## Protein content of human MIA PaCa-2 pancreatic carcinoma cells [1-260 of 2084]

MIA PaCa-2 is a poorly differentiated human pancreatic carcinoma cell line established from a primary tumour. Cultured cells were lysed in urea buffer, and their proteins were trypsin-digested and measured without enrichment by label-free mass spectrometry.

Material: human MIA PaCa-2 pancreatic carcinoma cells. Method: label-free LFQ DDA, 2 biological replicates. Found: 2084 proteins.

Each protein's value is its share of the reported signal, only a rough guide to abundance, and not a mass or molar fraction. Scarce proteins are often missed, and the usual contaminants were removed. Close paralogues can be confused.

- ACTB [P60709]: 4.7%
- VIM [P08670]: 4.1%
- GAPDH [P04406]: 2.1%
- KRT8 [P05787]: 1.7%
- HSP90AA1 [P07900]: 1.7%
- PKM [P14618]: 1.5%
- EEF1A1/EEF1A1P5 [P68104]: 1.5%
- TMSB4X [P62328]: 1.4%
- TUBA1B [P68363]: 1.4%
- TUBB4B [P68371]: 1.3%
- H2BC9/H2BC18/H2BC13/… [Q93079]: 1.3%
- ENO1 [P06733]: 1.2%
- HSPA8 [P11142]: 1.2%
- PPIA [P62937]: 1.2%
- H2AC14/H2AC12/H2AJ/… [Q99878]: 0.96%
- PRDX1 [Q06830]: 0.92%
- HSPD1 [P10809]: 0.91%
- TPI1 [P60174]: 0.91%
- ALDOA [P04075]: 0.8%
- EEF2 [P13639]: 0.79%
- KRT18 [P05783]: 0.76%
- HNRNPA2B1 [P22626]: 0.64%
- AHNAK [Q09666]: 0.64%
- HSP90AB1 [P08238]: 0.63%
- ACTN4 [O43707]: 0.6%
- NCL [P19338]: 0.6%
- H4C1 [P62805]: 0.58%
- PGK1 [P00558]: 0.58%
- MDH2 [P40926]: 0.56%
- ANXA1 [P04083]: 0.56%
- CSE1L [P55060]: 0.54%
- HSPA9 [P38646]: 0.52%
- PFN1 [P07737]: 0.52%
- ANXA2/ANXA2P2 [P07355]: 0.51%
- LDHA [P00338]: 0.5%
- NME2 [P22392]: 0.49%
- UBA1 [P22314]: 0.49%
- HNRNPK [P61978]: 0.48%
- YWHAE [P62258]: 0.46%
- NPM1 [P06748]: 0.46%
- LMNA [P02545]: 0.45%
- HSPA5 [P11021]: 0.43%
- HNRNPA1/HNRNPA1L2 [P09651]: 0.42%
- ATP5F1B [P06576]: 0.42%
- FLNB [O75369]: 0.42%
- ALDH1A1 [P00352]: 0.38%
- MYH9 [P35579]: 0.38%
- HSPE1 [P61604]: 0.37%
- PRDX6 [P30041]: 0.35%
- CLTC [Q00610]: 0.35%
- HNRNPC [P07910]: 0.34%
- CFL1 [P23528]: 0.33%
- CALM1 [E7EMB3]: 0.33%
- ATP5F1A [P25705]: 0.3%
- HSPB1 [P04792]: 0.3%
- YWHAZ [P63104]: 0.3%
- HSP90B1 [P14625]: 0.29%
- EIF5A/EIF5AL1/EIF5A2 [P63241]: 0.29%
- MIF [P14174]: 0.29%
- LGALS1 [P09382]: 0.28%
- RPL4 [P36578]: 0.28%
- EIF4A1 [P60842]: 0.27%
- TKT [P29401]: 0.27%
- HNRNPU [Q00839]: 0.26%
- TUFM [P49411]: 0.26%
- RACK1 [P63244]: 0.25%
- VCP [P55072]: 0.25%
- GPI [P06744]: 0.25%
- SOD1 [P00441]: 0.25%
- SLC25A5 [P05141]: 0.24%
- MSN [P26038]: 0.24%
- GSTP1 [P09211]: 0.24%
- RAN [P62826]: 0.23%
- RPS8 [P62241]: 0.22%
- FASN [P49327]: 0.22%
- PLEC [Q15149]: 0.22%
- CCT8 [P50990]: 0.21%
- DYNC1H1 [Q14204]: 0.21%
- AHCY [P23526]: 0.21%
- TPM3 [P06753]: 0.21%
- FLNA [P21333]: 0.21%
- STIP1 [P31948]: 0.21%
- RPS3 [P23396]: 0.21%
- TXN [P10599]: 0.2%
- EEF1G [P26641]: 0.19%
- RPL12 [P30050]: 0.19%
- KRT19 [P08727]: 0.19%
- CLIC1 [O00299]: 0.19%
- PSAT1 [Q9Y617]: 0.19%
- HNRNPM [P52272]: 0.19%
- PDIA3 [P30101]: 0.19%
- GLO1 [Q04760]: 0.19%
- HNRNPD [Q14103]: 0.18%
- XRCC5 [P13010]: 0.18%
- HNRNPA3 [P51991]: 0.18%
- EZR [P15311]: 0.18%
- AKR1C1 [Q04828]: 0.18%
- PABPC1 [P11940]: 0.18%
- NQO1 [P15559]: 0.18%
- HSPA4 [P34932]: 0.18%
- VCL [P18206]: 0.18%
- HMGB1 [P09429]: 0.18%
- LRPPRC [P42704]: 0.18%
- PCBP1 [Q15365]: 0.18%
- YWHAQ [P27348]: 0.18%
- CCT3 [P49368]: 0.17%
- RPL6 [Q02878]: 0.17%
- CCT2 [P78371]: 0.17%
- DDX39B [Q13838]: 0.17%
- PRKDC [P78527]: 0.17%
- GOT2 [P00505]: 0.17%
- PARK7 [Q99497]: 0.17%
- CCT5 [P48643]: 0.17%
- XRCC6 [P12956]: 0.17%
- PGAM1 [P18669]: 0.17%
- DDX5 [P17844]: 0.16%
- HNRNPH1 [P31943]: 0.16%
- TCP1 [P17987]: 0.16%
- SYNCRIP [O60506]: 0.16%
- EEF1D [P29692]: 0.16%
- PA2G4 [Q9UQ80]: 0.16%
- PPIB [P23284]: 0.16%
- HNRNPL [P14866]: 0.16%
- ILF3 [Q12906]: 0.16%
- RPL7 [P18124]: 0.16%
- RPL18 [Q07020]: 0.16%
- HSPA1A [P08107]: 0.16%
- CALR [P27797]: 0.15%
- RPLP2 [P05387]: 0.15%
- RPSA [P08865]: 0.15%
- P4HB [P07237]: 0.15%
- PRDX2 [P32119]: 0.15%
- RPL3 [P39023]: 0.15%
- PHB1 [P35232]: 0.15%
- ATIC [P31939]: 0.15%
- RPS3A [P61247]: 0.15%
- CCT7 [Q99832]: 0.15%
- YBX1 [P67809]: 0.15%
- CCT6A [P40227]: 0.15%
- YWHAB [P31946]: 0.14%
- S100A6 [P06703]: 0.14%
- RPS4X [P62701]: 0.14%
- MTHFD1 [P11586]: 0.14%
- DHX9 [Q08211]: 0.14%
- VDAC1 [P21796]: 0.14%
- GDI2 [P50395]: 0.14%
- RPLP0/RPLP0P6 [P05388]: 0.14%
- KHSRP [Q92945]: 0.14%
- TUBB [P07437]: 0.14%
- RPL5 [P46777]: 0.14%
- RPL7A [P62424]: 0.13%
- PEBP1 [P30086]: 0.13%
- RPS12 [P25398]: 0.13%
- SET [Q01105]: 0.13%
- NONO [Q15233]: 0.13%
- SFPQ [P23246]: 0.13%
- CCT4 [P50991]: 0.13%
- TUBB2B [Q9BVA1]: 0.13%
- PYGB [P11216]: 0.13%
- PDIA4 [P13667]: 0.12%
- RPL27 [P61353]: 0.12%
- RPL13 [P26373]: 0.12%
- KPNB1 [Q14974]: 0.12%
- EPRS1 [P07814]: 0.12%
- RPS9 [P46781]: 0.12%
- PHB2 [Q99623]: 0.12%
- PTBP1 [P26599]: 0.12%
- ACAT1 [P24752]: 0.12%
- PTMA [P06454]: 0.12%
- HADHA [P40939]: 0.11%
- MYL6 [P60660]: 0.11%
- LMNB1 [P20700]: 0.11%
- IQGAP1 [P46940]: 0.11%
- TGM2 [P21980]: 0.11%
- FKBP4 [Q02790]: 0.11%
- PTGES3 [Q15185]: 0.11%
- TRIM28 [Q13263]: 0.11%
- STMN1 [P16949]: 0.1%
- MDH1 [P40925]: 0.1%
- PSAP [P07602]: 0.1%
- H2BC17/H2BC26/H2BC21/… [P23527]: 0.1%
- ACTA1/ACTC1/ACTG2/… [P68133]: 0.1%
- PPA1 [Q15181]: 0.1%
- ALDH7A1 [P49419]: 0.1%
- RPS19 [P39019]: 0.099%
- CAP1 [Q01518]: 0.098%
- PSMA1 [P25786]: 0.098%
- TLN1 [Q9Y490]: 0.098%
- RPL10A [P62906]: 0.095%
- S100A4 [P26447]: 0.095%
- WDR1 [O75083]: 0.094%
- EIF2S3/EIF2S3B [P41091]: 0.094%
- RPS13 [P62277]: 0.094%
- HNRNPF [P52597]: 0.094%
- RPS16 [P62249]: 0.093%
- RPS2 [P15880]: 0.093%
- GANAB [Q14697]: 0.092%
- RPL27A [P46776]: 0.092%
- HSPH1 [Q92598]: 0.092%
- AHSA1 [O95433]: 0.092%
- LGALS3 [P17931]: 0.092%
- TALDO1 [P37837]: 0.091%
- FUS [P35637]: 0.091%
- RPS27A/UBA52/UBB/… [P62979]: 0.09%
- GARS1 [P41250]: 0.09%
- EIF4G1 [Q04637]: 0.089%
- COTL1 [Q14019]: 0.089%
- SERPINH1 [P50454]: 0.088%
- YWHAG [P61981]: 0.088%
- PDIA6 [Q15084]: 0.088%
- AARS1 [P49588]: 0.086%
- RPS18 [P62269]: 0.085%
- EEF1B2 [P24534]: 0.084%
- MATR3 [P43243]: 0.084%
- H3C15/H3-4/H3-3A/… [Q71DI3]: 0.083%
- RPS14 [P62263]: 0.083%
- RPL17 [P18621]: 0.082%
- CBR1 [P16152]: 0.082%
- RUVBL1 [Q9Y265]: 0.081%
- IMPDH2 [P12268]: 0.08%
- SSB [P05455]: 0.08%
- GLUD1/GLUD2 [P00367]: 0.08%
- PARP1 [P09874]: 0.08%
- ACTN1 [P12814]: 0.08%
- ACLY [P53396]: 0.079%
- RPL11 [P62913]: 0.079%
- GART [P22102]: 0.079%
- PSMA6 [P60900]: 0.078%
- PSME1 [Q06323]: 0.078%
- RPL10 [P27635]: 0.077%
- HADHB [P55084]: 0.077%
- RBMX [P38159]: 0.077%
- HNRNPA0 [Q13151]: 0.077%
- SND1 [Q7KZF4]: 0.076%
- ST13/ST13P4/ST13P5 [P50502]: 0.076%
- NAMPT [P43490]: 0.076%
- PCBP2 [Q15366]: 0.075%
- NPEPPS [P55786]: 0.075%
- VDAC2 [P45880]: 0.074%
- MYL12A/MYL12B [P19105]: 0.074%
- PSMD2 [Q13200]: 0.074%
- MT2A/MT1M/MT1G [P02795]: 0.074%
- OLA1 [Q9NTK5]: 0.073%
- G3BP1 [Q13283]: 0.073%
- RPS11 [P62280]: 0.072%
- PAICS [P22234]: 0.072%
- TMSB10 [P63313]: 0.072%
- PRDX3 [P30048]: 0.072%
- HINT1 [P49773]: 0.072%
- ARHGDIA [P52565]: 0.072%
- GMPS [P49915]: 0.072%
- DARS1 [P14868]: 0.071%
- RNH1 [P13489]: 0.071%
- SRSF1 [Q07955]: 0.071%
- A6NN80: 0.071%
- RPL32 [P62910]: 0.07%
- XPO1 [O14980]: 0.07%
- PSMA5 [P28066]: 0.07%
- EIF2S1 [P05198]: 0.069%
- HPRT1 [P00492]: 0.069%

Vimentin is second only to actin, in keeping with the mesenchymal-like, poorly differentiated character of this line, while keratins 8 and 18 rank lower. ALDH1A1 is also among the more abundant proteins.